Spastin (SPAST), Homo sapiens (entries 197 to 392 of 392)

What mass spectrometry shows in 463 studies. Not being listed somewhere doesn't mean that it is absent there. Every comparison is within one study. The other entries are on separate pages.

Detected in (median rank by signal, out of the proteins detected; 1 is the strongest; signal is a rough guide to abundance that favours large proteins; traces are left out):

- Flp-In 293 cells | rank 4000 of 7700 (1 study)
- iPSC-derived cardiomyocyte differentiation culture | rank 3000 of 4400 (1 study)
- lung endothelial cells | rank 4300 of 8500 (1 study)
- perirhinal cortex | rank 3200 of 4900 (1 study)
- EOL-1 cells | rank 3500 of 5900 (1 study)
- retinal pigment epithelium | rank 3900 of 7100 (1 study)
- brain endothelial cells | rank 4300 of 8500 (1 study)
- A549-ACE2 cells (Homo sapiens with Severe acute respiratory syndrome coronavirus 2) | rank 3600 of 6000 (2 studies, 3400 to 3900)
- pancreatic cancer cells | rank 3700 of 6300 (3 studies, 1700 to 4300)
- MCF-7 cells | rank 4200 of 7900 (8 studies, middle half 4000 to 4400)
- skeletal muscle | rank 3300 of 5100 (1 study)
- KM12 cells | rank 3800 of 6700 (1 study)
- kidney endothelial cells | rank 4300 of 8500 (1 study)
- iPSC-derived cardioids | rank 3200 of 4600 (1 study)
- microglia | rank 4000 of 7200 (1 study)
- HFFF-TERT fibroblasts (Homo sapiens with human cytomegalovirus) | rank 3600 of 5800 (1 study)
- brain microvascular endothelial cells | rank 3800 of 6500 (2 studies, 3000 to 4700)
- BLM cells | rank 4200 of 7700 (1 study)
- MCF10A cells | rank 4100 of 7300 (4 studies, 3700 to 4600)
- HT-29 cells | rank 4300 of 8300 (4 studies, 3400 to 5200)
- LGG275 astrocytoma cells | rank 3500 of 5300 (1 study)
- Merkel cell carcinoma xenograft tumor (Homo sapiens with Mus musculus) | rank 4900 of 11000 (1 study)
- Jurkat cells | rank 4100 of 7500 (8 studies, middle half 3600 to 4400)
- PANC-1 cells | rank 4100 of 7500 (4 studies, 3800 to 4600)
- HepG2 cells | rank 4200 of 7800 (11 studies, middle half 3800 to 4600)
- HMy2.C1R cells | rank 4200 of 7700 (1 study)
- aortic endothelial cells | rank 4500 of 8600 (1 study)
- WM239A cells | rank 4100 of 7200 (1 study)
- MOLT-4 cells | rank 3600 of 5600 (2 studies, 3300 to 3900)
- SIG-M5 cells | rank 3700 of 5800 (1 study)
- OCI-AML5 cells | rank 3700 of 5900 (1 study)
- SK-BR-3 cells | rank 3600 of 5700 (2 studies, 3400 to 3900)
- HCCLM3 cells | rank 3700 of 5800 (1 study)
- BE(2)-C cells | rank 4200 of 7400 (1 study)
- NB4 cells | rank 3800 of 6000 (1 study)
- telencephalic organoids | rank 3800 of 5900 (1 study)
- memory T cells | rank 3700 of 5500 (1 study)
- NCI-H292 cells | rank 3800 of 6000 (1 study)
- liver endothelial cells | rank 4500 of 8400 (1 study)
- PL-21 cells | rank 3700 of 5700 (1 study)
- NCI-H1975 cells | rank 4400 of 7900 (1 study)
- MEG-01 cells | rank 4200 of 7300 (2 studies, 3800 to 4700)
- OCI-AML3 cells | rank 3900 of 6000 (1 study)
- LPS141 cells | rank 4500 of 8200 (1 study)
- pericytes | rank 4000 of 6500 (1 study)
- LNCaP cells | rank 4100 of 6600 (3 studies, 3200 to 4100)
- A549-ACE2 cells (Homo sapiens with Severe acute respiratory syndrome-related coronavirus) | rank 3800 of 5700 (1 study)
- H460 cells | rank 4100 of 6500 (1 study)
- SK-MEL-147 cells | rank 4500 of 8000 (1 study)
- cultured cancer cells | rank 4600 of 8300 (1 study)
- iPSC-derived endothelial cells | rank 4200 of 6700 (1 study)
- PC-3 cells | rank 4300 of 7200 (4 studies, 4300 to 4400)
- cholangiocytes | rank 4400 of 7500 (1 study)
- blood outgrowth endothelial cells | rank 4700 of 8300 (1 study)
- H1299 cells | rank 4500 of 7500 (2 studies, 4100 to 4800)
- pericytes (Homo sapiens with Severe acute respiratory syndrome coronavirus 2) | rank 4200 of 6500 (1 study)
- cardiac endothelial cells | rank 4700 of 8400 (1 study)
- GSC456 glioblastoma stem cells | rank 4300 of 7000 (1 study)
- HT-1080 cells | rank 4800 of 8500 (2 studies, 4700 to 4900)
- Ewing sarcoma xenograft tumors (Homo sapiens with Mus musculus) | rank 3900 of 5600 (1 study)
- colorectal cancer organoids | rank 4100 of 6200 (1 study)
- HMC3 cells | rank 4700 of 8200 (1 study)
- SKM-1 cells | rank 4000 of 6000 (1 study)
- iPSC-derived macrophages | rank 4400 of 7200 (2 studies, 3500 to 5400)
- RCC4 cells | rank 4100 of 6300 (1 study)
- H441 cells | rank 4500 of 7600 (1 study)
- ME-1 cells | rank 4000 of 5800 (1 study)
- ML-2 cells | rank 4000 of 5800 (1 study)
- pericytes (Homo sapiens with Human immunodeficiency virus 1 with Severe acute respiratory syndrome coronavirus 2) | rank 4200 of 6500 (1 study)
- Calu-3 cells | rank 4500 of 7400 (2 studies, 4500 to 4600)
- articular chondrocytes | rank 4500 of 7200 (1 study)
- PLB-985 cells | rank 4000 of 5900 (1 study)
- KM12C cells | rank 4300 of 6800 (1 study)
- BT-474 cells | rank 4100 of 6100 (3 studies, 3900 to 4700)
- KM12SM cells | rank 4300 of 6700 (1 study)
- skin tumor | rank 4300 of 6500 (1 study)
- MM6 cells | rank 4100 of 5900 (1 study)
- intestinal organoid monolayers (Homo sapiens with microbial community) | rank 4200 of 6300 (1 study)
- UT-7 cells | rank 4100 of 5900 (1 study)
- iPSC-derived cardiac cells | rank 4400 of 6800 (1 study)
- Calu-3 cells (Homo sapiens with Severe acute respiratory syndrome coronavirus 2) | rank 4600 of 7400 (3 studies, 3400 to 4600)
- bone marrow plasma cells | rank 4100 of 5900 (1 study)
- patient-derived tumoroids | rank 4400 of 6600 (1 study)
- KG-1a cells | rank 4100 of 6000 (1 study)
- SK-MEL-2 cells | rank 4800 of 8000 (1 study)
- GP2d cells | rank 4200 of 6200 (1 study)
- Huh7 cells (Homo sapiens with MERS coronavirus) | rank 4500 of 6900 (1 study)
- tumor | rank 4300 of 6200 (1 study)
- TT cells | rank 5000 of 8100 (1 study)
- NCI-H660 cells | rank 5400 of 9500 (1 study)
- liver metastasis | rank 4600 of 7000 (1 study)
- midbrain organoids | rank 4400 of 6300 (1 study)
- iPSC-derived midbrain progenitor cells | rank 4500 of 6700 (1 study)
- Ewing sarcoma cells | rank 4800 of 7300 (1 study)
- colon organoids | rank 4900 of 7500 (1 study)
- SW1463 cells | rank 5200 of 8600 (1 study)
- iPSC-derived cardiomyocytes | rank 4600 of 6500 (3 studies, 3100 to 5400)
- prostate cancer organoids | rank 4800 of 7100 (1 study)
- lentoid bodies | rank 5300 of 8700 (1 study)
- hippocampal graft (Homo sapiens with Mus musculus) | rank 5000 of 7600 (1 study)
- dermal fibroblasts | rank 4900 of 7500 (2 studies, 4000 to 5900)
- skin organoid epidermis | rank 4800 of 7100 (1 study)
- COR-L24 cells | rank 5300 of 8500 (1 study)
- IMR-90 cells | rank 5000 of 7500 (1 study)
- ovarian tumor | rank 5000 of 7300 (3 studies, 4100 to 5900)
- glioma stem cells | rank 5400 of 8500 (2 studies, 4400 to 6400)
- gastric cancer cell lines | rank 5100 of 7500 (1 study)
- KYSE-270 cells | rank 5600 of 8300 (1 study)
- colorectal tumor | rank 6200 of 10000 (1 study)
- MEL202 R625G-DEG cells | rank 5500 of 7900 (1 study)
- SU.86.86 cells | rank 5500 of 7900 (1 study)
- trophectoderm-like cells | rank 5800 of 8600 (1 study)

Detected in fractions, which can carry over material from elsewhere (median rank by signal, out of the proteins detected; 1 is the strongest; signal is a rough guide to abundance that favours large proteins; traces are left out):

- COLO 205 cells, extracellular vesicles | rank 210 of 2100 (1 study)
- Caco-2 cells, extracellular vesicles | rank 280 of 1700 (1 study)
- A549 cells, late endosomes (Homo sapiens with Influenza A virus) | rank 650 of 7200 (1 study)
- A549 cells, early endosomes (Homo sapiens with Influenza A virus) | rank 690 of 7400 (1 study)
- naive pluripotent stem cells, chromatin | rank 1300 of 5600 (1 study)
- K562 cells, NP-40-soluble fraction | rank 1400 of 5400 (1 study)

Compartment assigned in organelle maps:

- cytosol, including cytoskeleton | HCC827 cells
- golgi apparatus | SGBS adipocytes

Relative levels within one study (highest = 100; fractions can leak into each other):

- MDA-MB-468 cells 100, SUM185PE cells 92, HCC1599 cells 89, HCC1937 cells 70, down to MDA-MB-231 cells 54
- K562 cells 100, NCI-H2030 cells 67, A431 cells 63, BLM cells 41, down to SK-MEL-2 cells 31
- PLC/PRF/5 cells 100, Huh-6 cells 99, SNU-182 cells 88, HuH-1 cells 83, down to PH5CH-LTm cells 44
- MOLM-16 cells 100, K562 cells 73, NOMO-1 cells 45
- fractions of MDA-MB-231 cells: small extracellular vesicles 100, large extracellular vesicles 33, motile vesicles 19, blebbisomes 17

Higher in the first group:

- extracellular vesicles isolated from human amniotic fluid | term vs second trimester gestation | 2.8-fold (n=6)
- 10-week cortical organoids differentiated from human induced pluripotent stem cells vs human induced pluripotent stem cells (UCLiOO017-A-1 line) | cortical organoids (IDMA medium) vs undifferentiated iPSCs | 1.7-fold (n=3)
- cultured human cells | FBL knockdown vs scrambled control, 96 h | 1.4-fold (n=3)
- microdissected parenchymal regions of pancreas from pancreatic ductal adenocarcinoma patients | neoplastic parenchyma vs histologically healthy acinar parenchyma | 21-fold (n=9)
- human HCCLM3 hepatocellular carcinoma cells | TGFB1 (10 ng/mL, 48 h) vs untreated | 1.5-fold (n=3)
- human HL-60 acute myeloid leukemia cells | venetoclax-azacitidine resistant subline vs parental | 1.5-fold (n=4)
- proliferative early-passage human IMR90 lung fibroblasts | DMAG-17 (3 days) vs untreated | 1.6-fold (n=3)
- human iPSC-derived cells carrying doxycycline-inducible NGN2, cultured feeder-free | day 7 of neuronal induction vs undifferentiated iPSCs | 2.5-fold (n=3)
- human iPSC-derived cells carrying doxycycline-inducible NGN2, cultured feeder-free | day 14 of neuronal induction vs undifferentiated iPSCs | 2.4-fold (n=3)
- human KOLF2.1J iPSCs differentiated into neurons in culture | day 10 of neuronal differentiation vs undifferentiated iPSCs | 1.6-fold (n=5)
- human KOLF2.1J iPSCs differentiated into neurons in culture | day 14 of neuronal differentiation vs undifferentiated iPSCs | 1.8-fold (n=5)
- human KOLF2.1J iPSCs differentiated into neurons in culture | day 21 of neuronal differentiation vs undifferentiated iPSCs | 1.8-fold (n=5)
- human KOLF2.1J iPSCs differentiated into neurons in culture | day 28 of neuronal differentiation vs undifferentiated iPSCs | 2-fold (n=5)
- lysosomes isolated by Lyso-IP from human K562 CRISPRi cells (total lysosomal extract) | MYLIP knockdown vs non-targeting control | 2.1-fold (n=3)
- human LUHMES cells differentiated towards neurons in culture | day 15 of differentiation vs day 0, wild type | 2.4-fold (n=3)
- early-stage non-small cell lung cancer tumours | squamous cell carcinoma vs adenocarcinoma | 1.3-fold (n=32)
- primary human myotubes differentiated in culture from skeletal muscle myoblasts in serum-free medium | IGF1 supplementation vs none, day 3 of differentiation | 2.8-fold (n=4)
- human ReNcell neural stem cells differentiated into neurons | day 3 vs day 0 of neuronal induction, 2D culture | 1.4-fold (n=2)
- human ReNcell neural stem cells differentiated into neurons | day 8 vs day 0 of neuronal induction, 2D culture | 1.5-fold (n=2)
- human ReNcell neural stem cells differentiated into neurons | day 18 vs day 0 of neuronal induction, 2D culture | 2-fold (n=2)
- human ReNcell neural stem cells differentiated into neurons | day 8 vs day 0 of neuronal induction, 3D culture | 1.3-fold (n=2)
- human SH-SY5Y neuroblastoma cells | differentiated vs undifferentiated, wild type | 2.3-fold (n=3)

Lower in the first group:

- primary B cells isolated from human peripheral blood and cultured | EBV infection (2 days) vs uninfected | 1.4-fold (n=3)
- human CHLA-10 Ewing sarcoma cells with doxycycline-inducible EWSR1-FLI1 shRNA | doxycycline-induced EWSR1-FLI1 knockdown vs untreated | 1.8-fold (n=3)
- human HMC3 microglial cells | narciclasine (24 h) vs DMSO | 2.3-fold (n=3)
- human HMC3 microglial cells | Torin2 (24 h) vs DMSO | 1.6-fold (n=3)
- induced hepatocytes differentiated from human iPSCs in culture vs human induced pluripotent stem cells | induced hepatocytes vs iPSCs, both control | quantified only in iPSC control (n=5)
- H9 human embryonic stem cells differentiating into induced neurons by NGN2 induction | day 2 vs day 0 of neuronal differentiation | 1.4-fold (n=2)
- H9 human embryonic stem cells differentiating into induced neurons by NGN2 induction | day 4 vs day 0 of neuronal differentiation | 1.5-fold (n=2)
- human KOLF2.1J iPSCs differentiated into neurons in culture | day 3 of neuronal differentiation vs undifferentiated iPSCs | 1.6-fold (n=5)
- human NGN3-inducible iPSC-derived neurons (NGN3m line) differentiated in culture | day 3 vs day 0 of doxycycline-induced NGN3 differentiation | 1.5-fold (n=3)
- human NGN3-inducible iPSC-derived neurons (NGN3m line) differentiated in culture | day 5 vs day 0 of doxycycline-induced NGN3 differentiation | 1.5-fold (n=3)
- human Ff-I01 iPSCs differentiated into hepatocyte-like cells in 2D culture | day 4 of differentiation vs day 0 iPSCs | 1.5-fold (n=2)
- human Ff-I01 iPSCs differentiated into hepatocyte-like cells in 2D culture | day 7 of differentiation vs day 0 iPSCs | 2.2-fold (n=3)
- human Ff-I01 iPSCs differentiated into hepatocyte-like cells in 2D culture | day 9 of differentiation vs day 0 iPSCs | 2.1-fold (n=3)
- human Ff-I01 iPSCs differentiated into hepatocyte-like cells in 2D culture | day 11 of differentiation vs day 0 iPSCs | 2.7-fold (n=3); this study has 3 more such comparisons
- human MCF7 breast cancer cells | long-term estrogen-deprived (LTED) vs parental, both serum-starved and unstimulated | 1.5-fold (n=3)
- extracellular vesicles secreted by human MOLM-14 acute myeloid leukemia cells | 100 nM crenolanib vs DMSO control | 1.7-fold (n=3)
- extracellular vesicles secreted by human MOLM-14 acute myeloid leukemia cells | 10 nM crenolanib plus 50 nM HPI-1 vs DMSO control | 1.4-fold (n=3)
- human POE Ewing sarcoma cells with doxycycline-inducible EWSR1-FLI1 shRNA | doxycycline-induced EWSR1-FLI1 knockdown vs untreated | 1.7-fold (n=3)
- human induced pluripotent stem cell-derived retinal pigment epithelium monolayers | 12 h after enzymatic dissociation vs undissociated monolayer | 2.3-fold (n=3)
- human U251 glioblastoma cells under continuous temozolomide treatment | temozolomide for 6 days vs untreated | 1.8-fold (n=5)
- human U-2 OS osteosarcoma cells | 32 °C vs 37 °C in CPSF6 knockdown cells | quantified only in CPSF6 KD 37 °C (n=4)

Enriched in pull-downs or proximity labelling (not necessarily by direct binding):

- StcE E447D mucin pull-downs from human Capan-2 pancreatic cancer cell lysate vs human Capan-2 pancreatic cancer cell lysate | StcE E447D pull-down vs unenriched lysate | 49-fold (n=3)

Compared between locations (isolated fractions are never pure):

- Homo sapiens | fibroblasts vs iPSCs | 1.6-fold lower (n=3)
- Homo sapiens | foreskin fibroblasts vs HS980 embryonic stem cells | 1.4-fold lower (n=3)
- Homo sapiens iPSC-derived cortical neurons | neurites vs somata, wild-type ZNF804A | 3.6-fold higher (n=5)
- extracellular vesicles from human MDA-MB-231 breast cancer cells | MoVes vs small EVs | 5-fold lower (n=3)
- human neural stem cells | nucleus vs cytosol | 1.6-fold higher (n=4)

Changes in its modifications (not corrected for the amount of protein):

- S207 phosphorylation (Q9UBP0): human ML-1 cells | 10% serum (10 min) vs untreated | 5.9-fold lower (n=4)
- S245 phosphorylation (Q9UBP0): human 59M ovarian cancer cells | CT45 siRNA vs control siRNA, untreated | 1.8-fold lower (n=4)
- S245 phosphorylation (Q9UBP0): human DLD-1 cells | 10% serum (10 min) vs untreated | 1.7-fold lower (n=4)
- S245 phosphorylation (Q9UBP0): human HCT116 cells | Salmonella infection (30 min) vs uninfected | 2.7-fold lower (n=3)
- S245 phosphorylation (Q9UBP0): human hepatocellular carcinoma cells, phosphopeptide-enriched | glucagon vs vehicle | 2.1-fold lower (n=4)
- S245 phosphorylation (Q9UBP0): differentiated human SGBS adipocytes at day 12 | 2 µM rosiglitazone vs solvent control | 1.8-fold lower (n=4)
- S245 phosphorylation (Q9UBP0): differentiated human SGBS adipocytes at day 12 vs human SGBS preadipocytes | differentiated adipocytes (solvent) vs preadipocytes | 7.7-fold higher (n=4)
- S245 phosphorylation (Q9UBP0): human SH-SY5Y neuroblastoma cells, serum-starved for 4 h | 1Ins analog (10 nM, 15 min) vs unstimulated | 2.6-fold lower (n=6)
- S268 phosphorylation (Q9UBP0): human D425 medulloblastoma cells | Prostetin (250 nM, 1 h) vs DMSO, both stimulated with bFGF | 1.4-fold lower (n=3)
- S268 phosphorylation (Q9UBP0): human DLD-1 cells | 10% serum (10 min) vs untreated | 1.9-fold lower (n=4)
- S268 phosphorylation (Q9UBP0): human NCI-H358 lung cancer cells | MRTX1257 (24 h) vs DMSO | 1.3-fold higher (n=4)
- S268 phosphorylation (Q9UBP0): human pluripotent stem cells differentiating into cerebral organoids | 4 days vs 0 min of differentiation | 1.4-fold lower (n=4)
- S92 phosphorylation (Q9UBP0): washed blood platelets from healthy adult volunteers | CRP-XL (10 µg/ml, 5 min) vs resting | 8.4-fold higher (n=5)
- T292 phosphorylation (Q9UBP0): human SW-480 colorectal adenocarcinoma cells | LB-100 (4 µM, 12 h) vs untreated | 4.9-fold higher (n=4)
- T303 phosphorylation (Q9UBP0): human cardiac myocytes (HCM) in culture | 10% serum (10 min) vs untreated | 64-fold lower (n=4)
- T303 phosphorylation (Q9UBP0): human HaCaT cells | 10% serum (10 min) vs untreated | 57-fold lower (n=4)
- T303 phosphorylation (Q9UBP0): human ML-1 cells | 10% serum (10 min) vs untreated | 2.4-fold lower (n=4)
- T303 phosphorylation (Q9UBP0): human skin-derived mast cells cultured from skin | SCF (8 min) vs untreated | 3-fold lower (n=3)
- T303 phosphorylation (Q9UBP0): human skin-derived mast cells cultured from foreskin tissue | SCF (8 min) vs untreated | 3-fold lower (n=3)
- T303 phosphorylation (Q9UBP0): human pluripotent stem cells differentiating into cerebral organoids | 4 days vs 0 min of differentiation | 2-fold lower (n=4)
- T303 phosphorylation (Q9UBP0): human pluripotent stem cells differentiating into cerebral organoids | 8 days vs 0 min of differentiation | 1.4-fold lower (n=4)
- Y212 phosphorylation (Q9UBP0): human BL-2 Burkitt lymphoma cells | 30 min anti-IgM stimulation vs unstimulated, both with DMSO solvent | 1.6-fold higher (n=2)